**Putative lipoprotein (SAUSA300_1478), Staphylococcus aureus**

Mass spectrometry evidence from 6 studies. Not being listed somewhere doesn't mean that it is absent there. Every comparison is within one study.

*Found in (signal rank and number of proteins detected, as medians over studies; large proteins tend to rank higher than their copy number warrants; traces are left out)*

- cultured cells; #680 of 1500 (5 studies, 360 to 960)

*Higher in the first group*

- Staphylococcus aureus USA300 Lac (JE2) cells | 6 µM L15 (5 h) vs DMSO | 2.1× (n=4)
- cells of Staphylococcus aureus USA300 LAC grown in TSB | 16 h vs 3 h of growth | 2.7× (n=4)
- secreted proteins from Staphylococcus aureus USA300 LAC cultures grown in TSB | 6 h vs 3 h of growth | 2.3× (n=4)
- secreted proteins from Staphylococcus aureus USA300 LAC cultures grown in TSB | 16 h vs 3 h of growth | 3× (n=4)

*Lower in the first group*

- Staphylococcus aureus JE2 (MRSA) cultures grown on agar | growth in milk vs growth on bovine serum | 1.6× (n=5)